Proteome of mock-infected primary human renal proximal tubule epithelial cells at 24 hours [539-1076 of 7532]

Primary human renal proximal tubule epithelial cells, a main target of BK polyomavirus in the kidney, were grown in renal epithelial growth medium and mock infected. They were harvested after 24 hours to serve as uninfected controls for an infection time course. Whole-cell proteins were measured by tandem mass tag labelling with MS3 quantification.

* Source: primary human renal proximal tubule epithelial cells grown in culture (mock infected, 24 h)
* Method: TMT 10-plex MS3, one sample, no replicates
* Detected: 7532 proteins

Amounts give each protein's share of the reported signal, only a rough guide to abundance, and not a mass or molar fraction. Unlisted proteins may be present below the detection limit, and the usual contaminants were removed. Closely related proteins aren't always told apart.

Gene,Protein,Abundance (%)
PSMA5,Proteasome subunit alpha type-5,0.036
MT1G,Metallothionein-1G,0.036
EIF2S3,Eukaryotic translation initiation factor 2 subunit 3,0.035
VPS35,Vacuolar protein sorting-associated protein 35,0.035
HEXB,Beta-hexosaminidase subunit beta,0.035
RPL32,60S ribosomal protein L32,0.035
RPS6,Small ribosomal subunit protein eS6,0.035
ATAD3B,ATPase family AAA domain-containing protein 3B,0.035
PTBP1,Polypyrimidine tract-binding protein 1,0.035
UCHL1,Ubiquitin carboxyl-terminal hydrolase isozyme L1,0.035
SEC23IP,SEC23-interacting protein,0.035
PSAT1,Phosphoserine aminotransferase,0.035
RNPEP,Aminopeptidase B,0.035
ABCE1,ATP-binding cassette sub-family E member 1,0.035
AMPD2,AMP deaminase 2,0.035
HMGB1,High mobility group protein B1,0.035
PLXNB2,Plexin-B2,0.035
PNN,Pinin,0.035
G3BP1,Ras GTPase-activating protein-binding protein 1,0.035
BCLAF1,Bcl-2-associated transcription factor 1,0.035
LAMC2,Laminin subunit gamma-2,0.035
ITGB3,Integrin beta-3,0.035
GSTK1,Glutathione S-transferase kappa 1,0.035
PCBP2,Poly(rC)-binding protein 2,0.035
RPL7,Large ribosomal subunit protein uL30,0.035
PPIB,Peptidyl-prolyl cis-trans isomerase B,0.035
WDR91,WD repeat-containing protein 91,0.035
VAPA,Vesicle-associated membrane protein-associated protein A,0.035
PDLIM7,PDZ and LIM domain protein 7,0.035
NQO1,NAD(P)H dehydrogenase [quinone] 1,0.035
FAH,Fumarylacetoacetase,0.035
PDS5B,Sister chromatid cohesion protein PDS5 homolog B,0.034
PDLIM5,PDZ and LIM domain protein 5,0.034
GAK,Cyclin-G-associated kinase,0.034
PNPLA6,Patatin-like phospholipase domain-containing protein 6,0.034
ALCAM,CD166 antigen,0.034
PSMB7,Proteasome subunit beta type-7,0.034
CD2AP,CD2-associated protein,0.034
TRIP11,Thyroid receptor-interacting protein 11,0.034
PSMD11,26S proteasome non-ATPase regulatory subunit 11,0.034
RPL21,Large ribosomal subunit protein eL21,0.034
PPID,Peptidyl-prolyl cis-trans isomerase D,0.034
SHMT2,"Serine hydroxymethyltransferase, mitochondrial",0.034
CAPN1,Calpain-1 catalytic subunit,0.034
LMO7,LIM domain only protein 7,0.034
ANKFY1,Rabankyrin-5,0.034
GIGYF2,GRB10-interacting GYF protein 2,0.034
ACSL4,Long-chain-fatty-acid--CoA ligase 4,0.034
SF1,Splicing factor 1,0.034
EIF2A,Eukaryotic translation initiation factor 2A,0.034
LTA4H,Leukotriene A-4 hydrolase,0.034
DNMT1,DNA (cytosine-5)-methyltransferase 1,0.034
DHX30,ATP-dependent RNA helicase DHX30,0.034
YLPM1,YLP motif-containing protein 1,0.034
XPNPEP1,Xaa-Pro aminopeptidase 1,0.033
BOD1L1,Biorientation of chromosomes in cell division protein 1-like 1,0.033
SRP72,Signal recognition particle subunit SRP72,0.033
EIF3H,Eukaryotic translation initiation factor 3 subunit H,0.033
XRN2,5'-3' exoribonuclease 2,0.033
RPS13,Small ribosomal subunit protein uS15,0.033
PUF60,Poly(U)-binding-splicing factor PUF60,0.033
FAT1,Protocadherin Fat 1,0.033
LONP1,"Lon protease homolog, mitochondrial",0.033
UBTF,Nucleolar transcription factor 1,0.033
ZYX,Zyxin,0.033
ASCC3,Activating signal cointegrator 1 complex subunit 3,0.033
IDE,Insulin-degrading enzyme,0.033
HDGF,Hepatoma-derived growth factor,0.033
LARP1,La-related protein 1,0.033
PDZK1,Na(+)/H(+) exchange regulatory cofactor NHE-RF3,0.033
CRYL1,Lambda-crystallin homolog,0.033
ME2,"NAD-dependent malic enzyme, mitochondrial",0.033
NDUFS1,"NADH-ubiquinone oxidoreductase 75 kDa subunit, mitochondrial",0.033
ABCF1,ATP-binding cassette sub-family F member 1,0.033
HSPG2,Basement membrane-specific heparan sulfate proteoglycan core protein,0.033
HNRNPF,Heterogeneous nuclear ribonucleoprotein F,0.033
FAM120A,Constitutive coactivator of PPAR-gamma-like protein 1,0.033
UGP2,UTP--glucose-1-phosphate uridylyltransferase,0.033
UBE2O,(E3-independent) E2 ubiquitin-conjugating enzyme,0.033
SON,Protein SON,0.033
ANXA7,Annexin A7,0.033
AKAP13,A-kinase anchor protein 13,0.033
DNM2,Dynamin-2,0.033
SRPRA,Signal recognition particle receptor subunit alpha,0.033
PPP1R12A,Protein phosphatase 1 regulatory subunit 12A,0.032
NUDT5,ADP-sugar pyrophosphatase,0.032
CTTN,Src substrate cortactin,0.032
DNM1L,Dynamin-1-like protein,0.032
PHB2,Prohibitin-2,0.032
COL4A2,Collagen alpha-2(IV) chain,0.032
CAVIN1,Caveolae-associated protein 1,0.032
EHHADH,Peroxisomal bifunctional enzyme,0.032
MTA2,Metastasis-associated protein MTA2,0.032
DCDC2,Doublecortin domain-containing protein 2,0.032
RPA1,Replication protein A 70 kDa DNA-binding subunit,0.032
FSCN1,Fascin,0.032
MCM4,DNA replication licensing factor MCM4,0.032
TNIK,TRAF2 and NCK-interacting protein kinase,0.032
MCM7,DNA replication licensing factor MCM7,0.032
AP3D1,AP-3 complex subunit delta-1,0.032
DBN1,Drebrin,0.032
MYL6,Myosin light polypeptide 6,0.032
NUP214,Nuclear pore complex protein Nup214,0.032
LIMA1,LIM domain and actin-binding protein 1,0.032
EIF2S1,Eukaryotic translation initiation factor 2 subunit 1,0.032
FARSB,Phenylalanine--tRNA ligase beta subunit,0.032
SLC25A3,Solute carrier family 25 member 3,0.032
METAP2,Methionine aminopeptidase 2,0.032
DPP4,Dipeptidyl peptidase 4,0.032
HTATSF1,17S U2 SnRNP complex component HTATSF1,0.032
YWHAG,14-3-3 protein gamma,0.032
IGFBP7,Insulin-like growth factor-binding protein 7,0.032
LRRFIP1,Leucine-rich repeat flightless-interacting protein 1,0.032
RAB1A,Ras-related protein Rab-1A,0.032
SEPTIN7,Septin-7,0.032
DHFR,Dihydrofolate reductase,0.031
UBR5,E3 ubiquitin-protein ligase UBR5,0.031
PHLDB1,Pleckstrin homology-like domain family B member 1,0.031
RPN2,Dolichyl-diphosphooligosaccharide--protein glycosyltransferase subunit 2,0.031
SCRIB,Protein scribble homolog,0.031
YTHDC1,YTH domain-containing protein 1,0.031
ZNF638,Zinc finger protein 638,0.031
MIA3,Transport and Golgi organization protein 1 homolog,0.031
NOMO2,BOS complex subunit NOMO2,0.031
MARS1,"Methionine--tRNA ligase, cytoplasmic",0.031
RPL19,Large ribosomal subunit protein eL19,0.031
HEATR1,HEAT repeat-containing protein 1,0.031
KARS1,Lysine--tRNA ligase,0.031
ARHGEF12,Rho guanine nucleotide exchange factor 12,0.031
USP5,Ubiquitin carboxyl-terminal hydrolase 5,0.031
ERAP1,Endoplasmic reticulum aminopeptidase 1,0.031
TFPI2,Tissue factor pathway inhibitor 2,0.031
SF3A1,Splicing factor 3A subunit 1,0.031
UBE2N,Ubiquitin-conjugating enzyme E2 N,0.031
NSUN2,RNA cytosine C(5)-methyltransferase NSUN2,0.031
ESD,S-formylglutathione hydrolase,0.031
DDX23,Probable ATP-dependent RNA helicase DDX23,0.031
RACK1,Small ribosomal subunit protein RACK1,0.031
RPS6KA1,Ribosomal protein S6 kinase alpha-1,0.031
ACAA1,"3-ketoacyl-CoA thiolase, peroxisomal",0.031
PTGR1,Prostaglandin reductase 1,0.031
EIF3E,Eukaryotic translation initiation factor 3 subunit E,0.031
PLAU,Urokinase-type plasminogen activator,0.031
RBM25,RNA-binding protein 25,0.031
NUP153,Nuclear pore complex protein Nup153,0.031
AP2M1,AP-2 complex subunit mu,0.031
UPF1,Regulator of nonsense transcripts 1,0.031
PDS5A,Sister chromatid cohesion protein PDS5 homolog A,0.031
EIF3F,Eukaryotic translation initiation factor 3 subunit F,0.031
RALB,Ras-related protein Ral-B,0.03
DDX1,ATP-dependent RNA helicase DDX1,0.03
NBAS,NBAS subunit of NRZ tethering complex,0.03
PARK7,Parkinson disease protein 7,0.03
SDHA,"Succinate dehydrogenase [ubiquinone] flavoprotein subunit, mitochondrial",0.03
MYH14,Myosin-14,0.03
SAFB2,Scaffold attachment factor B2,0.03
GSR,"Glutathione reductase, mitochondrial",0.03
ASNS,Asparagine synthetase [glutamine-hydrolyzing],0.03
TNS1,Tensin-1,0.03
SUPT6H,Transcription elongation factor SPT6,0.03
CDC5L,Cell division cycle 5-like protein,0.03
DYNC1LI2,Cytoplasmic dynein 1 light intermediate chain 2,0.03
CNN2,Calponin-2,0.03
TRIO,Triple functional domain protein,0.03
UTP20,Small subunit processome component 20 homolog,0.03
PSMD3,26S proteasome non-ATPase regulatory subunit 3,0.03
TRIOBP,TRIO and F-actin-binding protein,0.03
BIRC6,Dual E2 ubiquitin-conjugating enzyme/E3 ubiquitin-protein ligase BIRC6,0.03
ACOX1,Peroxisomal acyl-coenzyme A oxidase 1,0.03
ILK,Scaffold protein ILK,0.03
AFG3L2,Mitochondrial inner membrane m-AAA protease component AFG3L2,0.03
MTR,Methionine synthase,0.03
MAGED2,Melanoma-associated antigen D2,0.03
INF2,Inverted formin-2,0.03
SPTBN2,"Spectrin beta chain, non-erythrocytic 2",0.03
RPL6,Large ribosomal subunit protein eL6,0.03
CSTF3,Cleavage stimulation factor subunit 3,0.029
CKAP4,Cytoskeleton-associated protein 4,0.029
EPS8L2,Epidermal growth factor receptor kinase substrate 8-like protein 2,0.029
NCAPD2,Condensin complex subunit 1,0.029
AACS,Acetoacetyl-CoA synthetase,0.029
CRYAB,Alpha-crystallin B chain,0.029
MCM5,DNA replication licensing factor MCM5,0.029
ABCF2,ATP-binding cassette sub-family F member 2,0.029
OGT,UDP-N-acetylglucosamine--peptide N-acetylglucosaminyltransferase 110 kDa subunit,0.029
SMARCA5,SWI/SNF-related matrix-associated actin-dependent regulator of chromatin subfamily A member 5,0.029
SAMHD1,Deoxynucleoside triphosphate triphosphohydrolase SAMHD1,0.029
AGL,Glycogen debranching enzyme,0.029
EIF3L,Eukaryotic translation initiation factor 3 subunit L,0.029
EIF3G,Eukaryotic translation initiation factor 3 subunit G,0.029
MT2A,Metallothionein-2,0.029
MTDH,Protein LYRIC,0.029
HECTD1,E3 ubiquitin-protein ligase HECTD1,0.029
ERP29,Endoplasmic reticulum resident protein 29,0.029
DDX24,ATP-dependent RNA helicase DDX24,0.029
RPL11,Large ribosomal subunit protein uL5,0.029
SMARCC2,SWI/SNF complex subunit SMARCC2,0.029
ETF1,Eukaryotic peptide chain release factor subunit 1,0.029
DOCK7,Dedicator of cytokinesis protein 7,0.029
SLTM,SAFB-like transcription modulator,0.029
STAU1,Double-stranded RNA-binding protein Staufen homolog 1,0.029
COPS3,COP9 signalosome complex subunit 3,0.029
ITGB5,Integrin beta-5,0.029
LUZP1,Leucine zipper protein 1,0.029
STAT6,Signal transducer and activator of transcription 6,0.029
LPP,Lipoma-preferred partner,0.029
ATP6V0A1,V-type proton ATPase 116 kDa subunit a 1,0.029
PSMA1,Proteasome subunit alpha type-1,0.029
PCK2,"Phosphoenolpyruvate carboxykinase [GTP], mitochondrial",0.029
ARMT1,Damage-control phosphatase ARMT1,0.029
EIF5,Eukaryotic translation initiation factor 5,0.029
CAT,Catalase,0.029
ERH,Enhancer of rudimentary homolog,0.029
PPP5C,Serine/threonine-protein phosphatase 5,0.029
HSDL2,Hydroxysteroid dehydrogenase-like protein 2,0.029
CRYZ,Quinone oxidoreductase,0.029
TCEA1,Transcription elongation factor A protein 1,0.028
HSPA12A,Heat shock 70 kDa protein 12A,0.028
WARS1,"Tryptophan--tRNA ligase, cytoplasmic",0.028
ALDH7A1,Alpha-aminoadipic semialdehyde dehydrogenase,0.028
ALDH2,"Aldehyde dehydrogenase, mitochondrial",0.028
GOT2,"Aspartate aminotransferase, mitochondrial",0.028
SMTN,Smoothelin,0.028
EIF4A3,Eukaryotic initiation factor 4A-III,0.028
HTT,Huntingtin,0.028
CLPX,"ATP-dependent clpX-like chaperone, mitochondrial",0.028
UACA,Uveal autoantigen with coiled-coil domains and ankyrin repeats,0.028
GNB2,Guanine nucleotide-binding protein G(I)/G(S)/G(T) subunit beta-2,0.028
FH,"Fumarate hydratase, mitochondrial",0.028
OGA,Protein O-GlcNAcase,0.028
PALM2AKAP2,PALM2-AKAP2 fusion protein,0.028
APEH,Acylamino-acid-releasing enzyme,0.028
ATXN2L,Ataxin-2-like protein,0.028
RUFY1,RUN and FYVE domain-containing protein 1,0.028
TFG,Protein TFG,0.028
PTK2,Focal adhesion kinase 1,0.028
CLIP2,CAP-Gly domain-containing linker protein 2,0.028
SMARCA4,Transcription activator BRG1,0.028
HNRNPDL,Heterogeneous nuclear ribonucleoprotein D-like,0.028
MYH11,Myosin-11,0.028
RBM39,RNA-binding protein 39,0.028
CCDC47,PAT complex subunit CCDC47,0.028
PRKCD,Protein kinase C delta type,0.028
EML4,Echinoderm microtubule-associated protein-like 4,0.028
MTCL1,Microtubule cross-linking factor 1,0.028
RPL23,Large ribosomal subunit protein uL14,0.028
CNP,"2',3'-cyclic-nucleotide 3'-phosphodiesterase",0.028
THOC2,THO complex subunit 2,0.028
POR,NADPH--cytochrome P450 reductase,0.028
NOP2,28S rRNA (cytosine(4447)-C(5))-methyltransferase,0.028
GOT1,"Aspartate aminotransferase, cytoplasmic",0.027
UBAP2L,Ubiquitin-associated protein 2-like,0.027
TASOR,Protein TASOR,0.027
ECI2,Enoyl-CoA delta isomerase 2,0.027
UNC45A,Protein unc-45 homolog A,0.027
NAT10,RNA cytidine acetyltransferase,0.027
PRRC2A,Protein PRRC2A,0.027
ACOT9,"Acyl-coenzyme A thioesterase 9, mitochondrial",0.027
GALNT2,Polypeptide N-acetylgalactosaminyltransferase 2,0.027
TSR1,Pre-rRNA-processing protein TSR1 homolog,0.027
ACTR3,Actin-related protein 3,0.027
GSS,Glutathione synthetase,0.027
TAF15,TATA-binding protein-associated factor 2N,0.027
NCALD,Neurocalcin-delta,0.027
SNX1,Sorting nexin-1,0.027
ACO1,Cytoplasmic aconitate hydratase,0.027
CHMP2A,Charged multivesicular body protein 2a,0.027
AHCTF1,Protein ELYS,0.027
ETFB,Electron transfer flavoprotein subunit beta,0.027
RPS21,Small ribosomal subunit protein eS21,0.027
PTMA,Prothymosin alpha,0.027
BPNT1,"3'(2'),5'-bisphosphate nucleotidase 1",0.027
PAPSS2,Bifunctional 3'-phosphoadenosine 5'-phosphosulfate synthase 2,0.027
RO60,RNA-binding protein RO60,0.027
TOP2A,DNA topoisomerase 2-alpha,0.027
GTPBP4,GTP-binding protein 4,0.027
MAP2K2,Dual specificity mitogen-activated protein kinase kinase 2,0.027
PMPCA,Mitochondrial-processing peptidase subunit alpha,0.027
HSPE1,"10 kDa heat shock protein, mitochondrial",0.027
RANGAP1,Ran GTPase-activating protein 1,0.027
SNRNP70,U1 small nuclear ribonucleoprotein 70 kDa,0.027
DDX27,Probable ATP-dependent RNA helicase DDX27,0.027
HNRNPH1,Heterogeneous nuclear ribonucleoprotein H,0.027
MDN1,Midasin,0.027
LTN1,E3 ubiquitin-protein ligase listerin,0.027
IMPDH2,Inosine-5'-monophosphate dehydrogenase 2,0.027
RPS16,Small ribosomal subunit protein uS9,0.027
RIGI,Antiviral innate immune response receptor RIG-I,0.027
UFL1,E3 UFM1-protein ligase 1,0.027
DOCK1,Dedicator of cytokinesis protein 1,0.027
NUP93,Nuclear pore complex protein Nup93,0.027
HTRA1,Serine protease HTRA1,0.027
GBF1,Golgi-specific brefeldin A-resistance guanine nucleotide exchange factor 1,0.027
SETX,Probable helicase senataxin,0.027
FBN1,Fibrillin-1,0.027
RPL37A,Large ribosomal subunit protein eL43,0.027
CBX3,Chromobox protein homolog 3,0.026
LETM1,Mitochondrial proton/calcium exchanger protein,0.026
NANS,N-acetylneuraminate-9-phosphate synthase,0.026
EPB41L3,Band 4.1-like protein 3,0.026
MARCKS,Myristoylated alanine-rich C-kinase substrate,0.026
PTBP3,Polypyrimidine tract-binding protein 3,0.026
SEC24D,Protein transport protein Sec24D,0.026
DTX3L,E3 ubiquitin-protein ligase DTX3L,0.026
FUBP3,Far upstream element-binding protein 3,0.026
PARD3,Partitioning defective 3 homolog,0.026
HK2,Hexokinase-2,0.026
RTRAF,"RNA transcription, translation and transport factor protein",0.026
NCKAP1,Nck-associated protein 1,0.026
CDC37,Hsp90 co-chaperone Cdc37,0.026
PHB1,Prohibitin 1,0.026
EIF4G3,Eukaryotic translation initiation factor 4 gamma 3,0.026
MYO5A,Unconventional myosin-Va,0.026
EHD2,EH domain-containing protein 2,0.026
POLR2B,DNA-directed RNA polymerase II subunit RPB2,0.026
DYNC1I2,Cytoplasmic dynein 1 intermediate chain 2,0.026
PTPN23,Tyrosine-protein phosphatase non-receptor type 23,0.026
CCAR1,Cell division cycle and apoptosis regulator protein 1,0.026
PHGDH,D-3-phosphoglycerate dehydrogenase,0.026
HGS,Hepatocyte growth factor-regulated tyrosine kinase substrate,0.026
SSBP1,"Single-stranded DNA-binding protein, mitochondrial",0.026
CEP170,Centrosomal protein of 170 kDa,0.026
CUL1,Cullin-1,0.026
CAPRIN1,Caprin-1,0.026
ATP5PO,"ATP synthase peripheral stalk subunit OSCP, mitochondrial",0.026
ETFA,"Electron transfer flavoprotein subunit alpha, mitochondrial",0.026
ITPR2,"Inositol 1,4,5-trisphosphate-gated calcium channel ITPR2",0.026
PNP,Purine nucleoside phosphorylase,0.026
RABGAP1,Rab GTPase-activating protein 1,0.026
LRRC47,Leucine-rich repeat-containing protein 47,0.026
ASL,Argininosuccinate lyase,0.026
IDH2,"Isocitrate dehydrogenase [NADP], mitochondrial",0.026
FUBP1,Far upstream element-binding protein 1,0.026
CBX5,Chromobox protein homolog 5,0.026
MICAL2,[F-actin]-monooxygenase MICAL2,0.026
RSL1D1,Ribosomal L1 domain-containing protein 1,0.026
VPS4B,Vacuolar protein sorting-associated protein 4B,0.026
TTC1,Tetratricopeptide repeat protein 1,0.026
LRRC59,Leucine-rich repeat-containing protein 59,0.026
RSU1,Ras suppressor protein 1,0.025
HERC2,E3 ubiquitin-protein ligase HERC2,0.025
PREP,Prolyl endopeptidase,0.025
POLDIP3,Polymerase delta-interacting protein 3,0.025
TMEM214,Transmembrane protein 214,0.025
PRPF3,U4/U6 small nuclear ribonucleoprotein Prp3,0.025
CIT,Citron Rho-interacting kinase,0.025
HMOX1,Heme oxygenase 1,0.025
GBE1,"1,4-alpha-glucan-branching enzyme",0.025
NMT2,Glycylpeptide N-tetradecanoyltransferase 2,0.025
PTPN11,Tyrosine-protein phosphatase non-receptor type 11,0.025
IPO7,Importin-7,0.025
PHF3,PHD finger protein 3,0.025
SLC25A24,Mitochondrial adenyl nucleotide antiporter SLC25A24,0.025
DIS3,Exosome complex exonuclease RRP44,0.025
DLST,"Dihydrolipoyllysine-residue succinyltransferase component of 2-oxoglutarate dehydrogenase complex, mitochondrial",0.025
MDC1,Mediator of DNA damage checkpoint protein 1,0.025
NUP155,Nuclear pore complex protein Nup155,0.025
ARHGAP35,Rho GTPase-activating protein 35,0.025
ANXA11,Annexin A11,0.025
AP2A2,AP-2 complex subunit alpha-2,0.025
VWA8,von Willebrand factor A domain-containing protein 8,0.025
ZC3H14,Zinc finger CCCH domain-containing protein 14,0.025
DAB2,Disabled homolog 2,0.025
CHAMP1,Chromosome alignment-maintaining phosphoprotein 1,0.025
STRAP,Serine-threonine kinase receptor-associated protein,0.025
CDK11B,Cyclin-dependent kinase 11B,0.025
RPL23A,Large ribosomal subunit protein uL23,0.025
MYO9B,Unconventional myosin-IXb,0.025
UQCRC1,"Cytochrome b-c1 complex subunit 1, mitochondrial",0.025
SMARCC1,SWI/SNF complex subunit SMARCC1,0.025
ATXN10,Ataxin-10,0.025
VPS41,Vacuolar protein sorting-associated protein 41 homolog,0.025
RECQL,ATP-dependent DNA helicase Q1,0.025
CLASP2,CLIP-associating protein 2,0.025
KIAA1217,Sickle tail protein homolog,0.025
RAB11FIP5,Rab11 family-interacting protein 5,0.025
PRPF6,Pre-mRNA-processing factor 6,0.025
MOV10,Helicase MOV-10,0.025
MAN2A1,Alpha-mannosidase 2,0.025
RBBP4,Histone-binding protein RBBP4,0.025
CARS1,"Cysteine--tRNA ligase, cytoplasmic",0.025
TMED10,Transmembrane emp24 domain-containing protein 10,0.025
DDX19B,ATP-dependent RNA helicase DDX19B,0.025
PDZD8,PDZ domain-containing protein 8,0.025
PFKL,"ATP-dependent 6-phosphofructokinase, liver type",0.025
EMC1,ER membrane protein complex subunit 1,0.025
PBRM1,Protein polybromo-1,0.025
ANKRD17,Ankyrin repeat domain-containing protein 17,0.025
PLEKHA5,Pleckstrin homology domain-containing family A member 5,0.025
BUB3,Mitotic checkpoint protein BUB3,0.025
TNS3,Tensin-3,0.025
ERBIN,Erbin,0.025
ATP2B1,Plasma membrane calcium-transporting ATPase 1,0.025
SEC16A,Protein transport protein Sec16A,0.025
RPAP3,RNA polymerase II-associated protein 3,0.025
AIMP1,Aminoacyl tRNA synthase complex-interacting multifunctional protein 1,0.025
PAK4,Serine/threonine-protein kinase PAK 4,0.025
SIPA1L3,Signal-induced proliferation-associated 1-like protein 3,0.025
VDAC2,Non-selective voltage-gated ion channel VDAC2,0.024
CLUH,Clustered mitochondria protein homolog,0.024
TBC1D15,TBC1 domain family member 15,0.024
SRP9,Signal recognition particle 9 kDa protein,0.024
CENPF,Centromere protein F,0.024
SEC23A,Protein transport protein Sec23A,0.024
PDIA6,Protein disulfide-isomerase A6,0.024
EPS15L1,Epidermal growth factor receptor substrate 15-like 1,0.024
NUP50,Nuclear pore complex protein Nup50,0.024
PSMC4,26S proteasome regulatory subunit 6B,0.024
ERAP2,Endoplasmic reticulum aminopeptidase 2,0.024
ACTR2,Actin-related protein 2,0.024
ZFR,Zinc finger RNA-binding protein,0.024
ERLIN2,Erlin-2,0.024
ZNF622,Cytoplasmic 60S subunit biogenesis factor ZNF622,0.024
DNAJA2,DnaJ homolog subfamily A member 2,0.024
STOML2,"Stomatin-like protein 2, mitochondrial",0.024
KIF21A,Kinesin-like protein KIF21A,0.024
AGPS,"Alkyldihydroxyacetonephosphate synthase, peroxisomal",0.024
PPM1B,Protein phosphatase 1B,0.024
PFKM,"ATP-dependent 6-phosphofructokinase, muscle type",0.024
EHD4,EH domain-containing protein 4,0.024
SERPINB6,Serpin B6,0.024
TKFC,Triokinase/FMN cyclase,0.024
PRPF19,Pre-mRNA-processing factor 19,0.024
CDC42BPA,Serine/threonine-protein kinase MRCK alpha,0.024
APP,Amyloid-beta precursor protein,0.024
SUPT5H,Transcription elongation factor SPT5,0.024
SEC24C,Protein transport protein Sec24C,0.024
STXBP2,Syntaxin-binding protein 2,0.024
USO1,General vesicular transport factor p115,0.024
UBA2,SUMO-activating enzyme subunit 2,0.024
AKR1C3,Aldo-keto reductase family 1 member C3,0.024
DNAJC3,DnaJ homolog subfamily C member 3,0.024
PLS1,Plastin-1,0.024
POLR3A,DNA-directed RNA polymerase III subunit RPC1,0.024
MACROH2A1,Core histone macro-H2A.1,0.024
VBP1,Prefoldin subunit 3,0.024
SEC23B,Protein transport protein Sec23B,0.024
SMS,Spermine synthase,0.024
DNM3,Dynamin-3,0.024
MAPK1,Mitogen-activated protein kinase 1,0.024
DGLUCY,"D-glutamate cyclase, mitochondrial",0.024
P4HA1,Prolyl 4-hydroxylase subunit alpha-1,0.024
YWHAB,14-3-3 protein beta/alpha,0.024
SHTN1,Shootin-1,0.024
PLOD3,Multifunctional procollagen lysine hydroxylase and glycosyltransferase LH3,0.024
SDF4,45 kDa calcium-binding protein,0.024
TXNDC5,Thioredoxin domain-containing protein 5,0.024
NEFM,Neurofilament medium polypeptide,0.024
EVPL,Envoplakin,0.024
XPO5,Exportin-5,0.024
STAT3,Signal transducer and activator of transcription 3,0.024
SART3,"Spliceosome associated factor 3, U4/U6 recycling protein",0.024
YTHDC2,3'-5' RNA helicase YTHDC2,0.023
YBX1,Y-box-binding protein 1,0.023
NOP58,Nucleolar protein 58,0.023
GRPEL1,"GrpE protein homolog 1, mitochondrial",0.023
RSF1,Remodeling and spacing factor 1,0.023
DSG2,Desmoglein-2,0.023
TXNL1,Thioredoxin-like protein 1,0.023
KLC1,Kinesin light chain 1,0.023
ARID1A,AT-rich interactive domain-containing protein 1A,0.023
AK3,"GTP:AMP phosphotransferase AK3, mitochondrial",0.023
P4HA2,Prolyl 4-hydroxylase subunit alpha-2,0.023
PTER,N-acetyltaurine hydrolase,0.023
CUL4B,Cullin-4B,0.023
ERP44,Endoplasmic reticulum resident protein 44,0.023
NOTCH2,Neurogenic locus notch homolog protein 2,0.023
KMT2A,Histone-lysine N-methyltransferase 2A,0.023
PRKAR2A,cAMP-dependent protein kinase type II-alpha regulatory subunit,0.023
SUGP2,SURP and G-patch domain-containing protein 2,0.023
IGF2BP2,Insulin-like growth factor 2 mRNA-binding protein 2,0.023
PRRC2B,Protein PRRC2B,0.023
EDC4,Enhancer of mRNA-decapping protein 4,0.023
RPL18,60S ribosomal protein L18,0.023
RCN2,Reticulocalbin-2,0.023
RBM14,RNA-binding protein 14,0.023
DDX50,ATP-dependent RNA helicase DDX50,0.023
MSH6,DNA mismatch repair protein Msh6,0.023
COPS2,COP9 signalosome complex subunit 2,0.023
PATJ,InaD-like protein,0.023
FUCA2,Plasma alpha-L-fucosidase,0.023
PSMA4,Proteasome subunit alpha type-4,0.023
PXN,Paxillin,0.023
EXOC1,Exocyst complex component 1,0.023
KIF1B,Kinesin-like protein KIF1B,0.023
BASP1,Brain acid soluble protein 1,0.023
GTF3C1,General transcription factor 3C polypeptide 1,0.023
PRDX5,"Peroxiredoxin-5, mitochondrial",0.023
RNF40,E3 ubiquitin-protein ligase BRE1B,0.023
VCPIP1,Deubiquitinating protein VCPIP1,0.023
PES1,Pescadillo homolog,0.023
WDR3,WD repeat-containing protein 3,0.023
SUGT1,Protein SGT1 homolog,0.023
PLAA,Phospholipase A-2-activating protein,0.023
CCDC25,Coiled-coil domain-containing protein 25,0.023
G3BP2,Ras GTPase-activating protein-binding protein 2,0.023
RUVBL1,RuvB-like 1,0.023
PPP2R3A,Serine/threonine-protein phosphatase 2A regulatory subunit B'' subunit alpha,0.023
ADNP,Activity-dependent neuroprotector homeobox protein,0.023
ATP6V1C1,V-type proton ATPase subunit C 1,0.023
ACADS,"Short-chain specific acyl-CoA dehydrogenase, mitochondrial",0.023
IDH3B,"Isocitrate dehydrogenase [NAD] subunit beta, mitochondrial",0.023
SPON1,Spondin-1,0.023
EHD1,EH domain-containing protein 1,0.023
TRRAP,Transformation/transcription domain-associated protein,0.023
PAK2,Serine/threonine-protein kinase PAK 2,0.023
DGKA,Diacylglycerol kinase alpha,0.023
PICALM,Phosphatidylinositol-binding clathrin assembly protein,0.023
CDV3,Protein CDV3 homolog,0.023
RAPH1,Ras-associated and pleckstrin homology domains-containing protein 1,0.023
ENPEP,Glutamyl aminopeptidase,0.023
IGF2BP3,Insulin-like growth factor 2 mRNA-binding protein 3,0.023
ADAM10,Disintegrin and metalloproteinase domain-containing protein 10,0.023
NUP210,Nuclear pore membrane glycoprotein 210,0.023
MAOB,Amine oxidase [flavin-containing] B,0.023
EHBP1,EH domain-binding protein 1,0.023
DHX29,ATP-dependent RNA helicase DHX29,0.022
GDA,Guanine deaminase,0.022
PSMC6,26S proteasome regulatory subunit 10B,0.022
SLFN5,Schlafen family member 5,0.022
MMP14,Matrix metalloproteinase-14,0.022
CCDC22,Coiled-coil domain-containing protein 22,0.022
SUCLG1,"Succinate--CoA ligase [ADP/GDP-forming] subunit alpha, mitochondrial",0.022
ASPH,Aspartyl/asparaginyl beta-hydroxylase,0.022
INPPL1,"Phosphatidylinositol 3,4,5-trisphosphate 5-phosphatase 2",0.022
WDR44,WD repeat-containing protein 44,0.022
NAA10,N-alpha-acetyltransferase 10,0.022
KIF15,Kinesin-like protein KIF15,0.022
CRAT,Carnitine O-acetyltransferase,0.022
CYFIP2,Cytoplasmic FMR1-interacting protein 2,0.022
API5,Apoptosis inhibitor 5,0.022
AHCYL2,Adenosylhomocysteinase 3,0.022
PIK3C2A,Phosphatidylinositol 4-phosphate 3-kinase C2 domain-containing subunit alpha,0.022
PCM1,Pericentriolar material 1 protein,0.022
IARS2,"Isoleucine--tRNA ligase, mitochondrial",0.022
TAGLN,Transgelin,0.022
KIFBP,KIF-binding protein,0.022
FARSA,Phenylalanine--tRNA ligase alpha subunit,0.022